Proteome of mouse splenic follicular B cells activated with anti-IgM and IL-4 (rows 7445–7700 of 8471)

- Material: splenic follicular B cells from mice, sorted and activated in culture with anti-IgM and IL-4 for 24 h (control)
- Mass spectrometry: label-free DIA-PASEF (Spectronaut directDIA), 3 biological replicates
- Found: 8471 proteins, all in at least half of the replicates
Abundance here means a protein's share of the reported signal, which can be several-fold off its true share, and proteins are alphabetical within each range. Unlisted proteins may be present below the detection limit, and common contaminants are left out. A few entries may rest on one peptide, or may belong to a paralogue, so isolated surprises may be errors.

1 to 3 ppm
- Abca2 – ATP-binding cassette sub-family A member 2
- Abcc10 – ATP-binding cassette sub-family C member 10
- Abtb2 – Ankyrin repeat and BTB/POZ domain-containing protein 2
- Aig1 – Androgen-induced gene 1 protein
- Alkbh6 – Probable RNA/DNA demethylase ALKBH6
- Aloxe3 – Hydroperoxide isomerase ALOXE3
- Amigo2 – Amphoterin-induced protein 2
- Angel1 – Protein angel homolog 1
- Ankra2 – Ankyrin repeat family A protein 2
- Ankrd13c – Ankyrin repeat domain-containing protein 13C
- Ankrd49 – Ankyrin repeat domain-containing protein 49
- Anks3 – Ankyrin repeat and SAM domain-containing protein 3
- Aopep – Aminopeptidase O
- Arhgap39 – Rho GTPase-activating protein 39
- Arl13b – ADP-ribosylation factor-like protein 13B
- Atf6 – Cyclic AMP-dependent transcription factor ATF-6 alpha
- Atosa – Atos homolog protein A
- B1ARW8 – Uncharacterized protein C1orf122 homolog
- B3galnt2 – UDP-GalNAc:beta-1,3-N-acetylgalactosaminyltransferase 2
- B4gat1 – Beta-1,4-glucuronyltransferase 1
- Bbln – Bublin coiled-coil protein
- Birc5 – Baculoviral IAP repeat-containing protein 5
- Blzf1 – Golgin-45
- Camta2 – Calmodulin-binding transcription activator 2
- Capn5 – Calpain-5
- Ccdc28b – Coiled-coil domain-containing protein 28B
- Ccna2 – Cyclin-A2
- Ccndbp1 – Cyclin-D1-binding protein 1
- Cct6b – T-complex protein 1 subunit zeta-2
- Cdc42bpg – Serine/threonine-protein kinase MRCK gamma
- Cdca5 – Sororin
- Cdkn2c – Cyclin-dependent kinase 4 inhibitor C
- Cenpm – Centromere protein M
- Cenpo – Centromere protein O
- Cenpu – Centromere protein U
- Cers6 – Ceramide synthase 6
- Cgrrf1 – Cell growth regulator with RING finger domain protein 1
- Chchd5 – Coiled-coil-helix-coiled-coil-helix domain-containing protein 5
- Chil3 – Chitinase-like protein 3
- Chml – Rab proteins geranylgeranyltransferase component A 2
- Chst15 – Carbohydrate sulfotransferase 15
- Cip2a – Protein CIP2A
- Cln6 – D6Ceroid-lipofuscinosis, neuronal 6
- Clock – Circadian locomoter output cycles protein kaput
- Cnksr3 – Connector enhancer of kinase suppressor of ras 3
- Coa8 – Cytochrome c oxidase assembly factor 8
- Comp – Cartilage oligomeric matrix protein
- Cplx2 – Complexin-2
- Crcp – DNA-directed RNA polymerase III subunit RPC9
- Crls1 – Cardiolipin synthase (CMP-forming)
- Csnk1e – Casein kinase I isoform epsilon
- Cyb561d1 – Probable transmembrane reductase CYB561D1
- D3Ertd751e – UPF0462 protein C4orf33 homolog
- Dcaf6 – DDB1- and CUL4-associated factor 6
- Dmtf1 – Cyclin-D-binding Myb-like transcription factor 1
- Dnajc25 – DnaJ homolog subfamily C member 25
- Donson – Protein downstream neighbor of Son
- Dsn1 – Kinetochore-associated protein DSN1 homolog
- Dtl – Denticleless protein homolog
- Dtwd2 – tRNA-uridine aminocarboxypropyltransferase 2
- Dtx3 – Probable E3 ubiquitin-protein ligase DTX3
- Dync1i1 – Cytoplasmic dynein 1 intermediate chain 1
- E2f3 – Transcription factor E2F3
- Eaf2 – ELL-associated factor 2
- Eif2ak1 – Eukaryotic translation initiation factor 2-alpha kinase 1
- Ell2 – RNA polymerase II elongation factor ELL2
- Eme2 – Structure-specific endonuclease subunit EME2
- Enpp4 – Bis(5'-adenosyl)-triphosphatase enpp4
- Exo5 – Exonuclease V
- Ext1 – Exostosin-1
- Extl2 – Exostosin-like 2
- Fam78a – Protein FAM78A
- Fancg – Fanconi anemia group G protein homolog
- Fancm – Fanconi anemia group M protein homolog
- Farp2 – FERM, ARHGEF and pleckstrin domain-containing protein 2
- Fbxo9 – F-box only protein 9
- Fbxw4 – F-box/WD repeat-containing protein 4
- Flvcr1 – Choline/ethanolamine transporter FLVCR1
- Fuca2 – Plasma alpha-L-fucosidase
- Ggcx – Vitamin K-dependent gamma-carboxylase
- Gins1 – DNA replication complex GINS protein PSF1
- Gmcl1 – Germ cell-less protein-like 1
- Gpr132 – Probable G-protein coupled receptor 132
- Gsta2/Gsta1 – Glutathione S-transferase A2
- H2bc26/H2bu2 – Histone H2B type 3-B
- Hbp1 – HMG box-containing protein 1
- Hexim2 – Protein HEXIM2
- Hgd – Homogentisate 1,2-dioxygenase
- Hhex – Hematopoietically-expressed homeobox protein Hhex
- Hpdl – 4-hydroxyphenylpyruvate dioxygenase-like protein
- Hras – GTPase HRas
- Hyls1 – Centriolar and ciliogenesis-associated protein HYLS1
- Id3 – DNA-binding protein inhibitor ID-3
- Ift80 – Intraflagellar transport protein 80 homolog
- Igfbp6 – Insulin-like growth factor-binding protein 6
- Ikzf5 – Zinc finger protein Pegasus
- Il5ra – Interleukin-5 receptor subunit alpha
- Il6ra – Interleukin-6 receptor subunit alpha
- Iqsec2 – IQ motif and SEC7 domain-containing protein 2
- Itk – Tyrosine-protein kinase ITK/TSK
- Itm2c – Integral membrane protein 2C
- Itpripl1 – Inositol 1,4,5-trisphosphate receptor-interacting protein-like 1
- Jaml – Junctional adhesion molecule-like
- Josd1 – Josephin-1
- Josd2 – Josephin-2
- Kcna1/Kcna3/Kcna2 – Potassium voltage-gated channel subfamily A member 1
- Kcnq5 – Potassium voltage-gated channel subfamily KQT member 5
- Kctd1 – BTB/POZ domain-containing protein KCTD1
- Kif20a – Kinesin-like protein KIF20A
- Klhdc10 – Kelch domain-containing protein 10
- Klhl5 – E9Q1Kelch-like 5
- L1cam – Neural cell adhesion molecule L1
- Lpin1 – Phosphatidate phosphatase LPIN1
- Lrp10 – Low-density lipoprotein receptor-related protein 10
- Lrrc45 – Leucine-rich repeat-containing protein 45
- Maff – Transcription factor MafF
- Mapk1ip1l – MAPK-interacting and spindle-stabilizing protein-like
- Mapkapk5 – MAP kinase-activated protein kinase 5
- Marchf6 – E3 ubiquitin-protein ligase MARCHF6
- Mark4 – MAP/microtubule affinity-regulating kinase 4
- Marveld2 – MARVEL domain-containing protein 2
- Mcrip2 – MAPK regulated corepressor interacting protein 2
- Metap1d – Methionine aminopeptidase 1D, mitochondrial
- Mettl22 – Methyltransferase-like protein 22
- Mgat4a – Alpha-1,3-mannosyl-glycoprotein 4-beta-N-acetylglucosaminyltransferase A
- Mgll – Monoglyceride lipase
- Mical3 – [F-actin]-monooxygenase MICAL3
- Mier2 – Mesoderm induction early response protein 2
- Mospd1 – Motile sperm domain-containing protein 1
- Mospd3 – Motile sperm domain-containing protein 3
- Mrpl35 – Large ribosomal subunit protein bL35m
- Mrpl48 – Large ribosomal subunit protein mL48
- Mtfr1 – Mitochondrial fission regulator 1
- Mtres1 – Mitochondrial transcription rescue factor 1
- Mtrfr – Mitochondrial translation release factor in rescue
- Myc – Myc proto-oncogene protein
- Mynn – Myoneurin
- Ncbp2as2 – A0A0J9RIKEN cDNA 0610012G03 gene
- Ndufaf8 – NADH dehydrogenase [ubiquinone] 1 alpha subcomplex assembly factor 8
- Ndufb2 – NADH dehydrogenase [ubiquinone] 1 beta subcomplex subunit 2, mitochondrial
- Nipa2 – Magnesium transporter NIPA2
- Nme4 – Nucleoside diphosphate kinase, mitochondrial
- Nmnat1 – Nicotinamide/nicotinic acid mononucleotide adenylyltransferase 1
- Nsrp1 – Nuclear speckle splicing regulatory protein 1
- Nus1 – Dehydrodolichyl diphosphate synthase complex subunit Nus1
- Nxpe3 – B9Family with sequence similarity 55, member C
- Ogfrl1 – Opioid growth factor receptor-like protein 1
- P01806 – Ig heavy chain V region 441
- P03977 – Ig kappa chain V-III region 50S10.1
- Pafah2 – Platelet-activating factor acetylhydrolase 2, cytoplasmic
- Pard6b – Partitioning defective 6 homolog beta
- Parp8 – Protein mono-ADP-ribosyltransferase PARP8
- Pask – PAS domain-containing serine/threonine-protein kinase
- Pcp4 – Calmodulin regulator protein PCP4
- Pde8a – High affinity cAMP-specific and IBMX-insensitive 3',5'-cyclic phosphodiesterase 8A
- Pet117 – Protein PET117 homolog, mitochondrial
- Pex11g – Peroxisomal membrane protein 11C
- Pex2 – Peroxisome biogenesis factor 2
- Phyhip – Phytanoyl-CoA hydroxylase-interacting protein
- Pigh – Phosphatidylinositol N-acetylglucosaminyltransferase subunit H
- Pik3cb – Phosphatidylinositol 4,5-bisphosphate 3-kinase catalytic subunit beta isoform
- Pkib – cAMP-dependent protein kinase inhibitor beta
- Plagl2 – Q6MKIAA0198 protein
- Plaur – Urokinase plasminogen activator surface receptor
- Polh – DNA polymerase eta
- Ppm1h – Protein phosphatase 1H
- Q8VCE4 – Uncharacterized protein C9orf40 homolog
- Q922C1 – Uncharacterized protein C19orf44 homolog
- Q9D9H8 – Mitochondrial protein C2orf69 homolog
- Rab20 – Ras-related protein Rab-20
- Rc3h2 – Roquin-2
- Rdh10 – Retinol dehydrogenase 10
- Repin1 – DNA-binding protein REPIN1
- Retsat – All-trans-retinol 13,14-reductase
- Rfesd – Rieske domain-containing protein
- Rhbdd2 – Rhomboid domain-containing protein 2
- Rlig1 – RNA ligase 1
- Rmdn2 – Regulator of microtubule dynamics protein 2
- Rnf111 – E3 ubiquitin-protein ligase Arkadia
- Rnf139 – E3 ubiquitin-protein ligase RNF139
- Rnf141 – RING finger protein 141
- Rragd – Ras-related GTP-binding protein D
- Rxylt1 – Ribitol-5-phosphate xylosyltransferase 1
- Saysd1 – SAYSvFN domain-containing protein 1
- Sbf2 – Myotubularin-related protein 13
- Sdccag8 – Serologically defined colon cancer antigen 8 homolog
- Sdhaf3 – Succinate dehydrogenase assembly factor 3, mitochondrial
- Sdhaf4 – Succinate dehydrogenase assembly factor 4, mitochondrial
- Selplg – P-selectin glycoprotein ligand 1
- Senp5 – Sentrin-specific protease 5
- Serf2 – Small EDRK-rich factor 2
- Sh2d1a – SH2 domain-containing protein 1A
- Sh3bgrl2 – SH3 domain-binding glutamic acid-rich-like protein 2
- Sh3rf1 – E3 ubiquitin-protein ligase SH3RF1
- Shld2 – Shieldin complex subunit 2
- Slc16a6 – Monocarboxylate transporter 7
- Slc1a4 – Neutral amino acid transporter A
- Slc35c2 – Solute carrier family 35 member C2
- Slc36a1 – Proton-coupled amino acid transporter 1
- Slc39a7 – Zinc transporter SLC39A7
- Slc7a6 – Y+L amino acid transporter 2
- Smim14 – Small integral membrane protein 14
- Smim15 – Small integral membrane protein 15
- Smim26 – Q3Gene model 561, (NCBI)
- Snrnp25 – U11/U12 small nuclear ribonucleoprotein 25 kDa protein
- Snrnp35 – U11/U12 small nuclear ribonucleoprotein 35 kDa protein
- Snx13 – Sorting nexin-13
- Socs2 – Suppressor of cytokine signaling 2
- Sohlh2 – Spermatogenesis- and oogenesis-specific basic helix-loop-helix-containing protein 2
- Spdl1 – Protein Spindly
- Spidr – DNA repair-scaffolding protein
- Sprtn – DNA-dependent metalloprotease SPRTN
- Stard3nl – STARD3 N-terminal-like protein
- Stom – Stomatin
- Suco – SUN domain-containing ossification factor
- Tcea2 – Transcription elongation factor A protein 2
- Tent4a – Terminal nucleotidyltransferase 4A
- Tesk1 – Dual specificity testis-specific protein kinase 1
- Tex2 – Testis-expressed protein 2
- Tfdp2 – Transcription factor Dp-2
- Tgif1 – Homeobox protein TGIF1
- Thap7 – THAP domain-containing protein 7
- Ticam2 – TIR domain-containing adapter molecule 2
- Tifa – TRAF-interacting protein with FHA domain-containing protein A
- Timp3 – Metalloproteinase inhibitor 3
- Tjp3 – Tight junction protein ZO-3
- Tmem127 – Transmembrane protein 127
- Tmem154 – Transmembrane protein 154
- Tmem175 – Endosomal/lysosomal proton channel TMEM175
- Tmem219 – Insulin-like growth factor-binding protein 3 receptor
- Tmem242 – Transmembrane protein 242
- Tmem42 – Transmembrane protein 42
- Tpx2 – Targeting protein for Xklp2
- Trbc1 – T-cell receptor beta-2 chain C region
- Trim39 – E3 ubiquitin-protein ligase TRIM39
- Trim41 – E3 ubiquitin-protein ligase TRIM41
- Trim44 – Tripartite motif-containing protein 44
- Trim7 – E3 ubiquitin-protein ligase TRIM7
- Trmt12 – tRNA wybutosine-synthesizing protein 2 homolog
- Trpt1 – tRNA 2'-phosphotransferase 1
- Ubald1 – UBA-like domain-containing protein 1
- Ubash3a – Ubiquitin-associated and SH3 domain-containing protein A
- Uhmk1 – Serine/threonine-protein kinase Kist
- Wdr62 – WD repeat-containing protein 62
- Wwox – WW domain-containing oxidoreductase
- Yod1 – Ubiquitin thioesterase OTU1
- Zbtb18 – Zinc finger and BTB domain-containing protein 18
- Zbtb37 – Q3Zinc finger and BTB domain-containing protein 37
- Zbtb7b – Zinc finger and BTB domain-containing protein 7B
- Zdhhc6 – Palmitoyltransferase ZDHHC6
- Zfand3 – AN1-type zinc finger protein 3
- Zfp58 – Zinc finger protein 58
- Zfp64 – Zinc finger protein 64
- Znf507 – Zinc finger protein 507
- Znf691 – Zinc finger protein 691
- Zrsr2-ps1 – U2 small nuclear ribonucleoprotein auxiliary factor 35 kDa subunit-related protein 2-like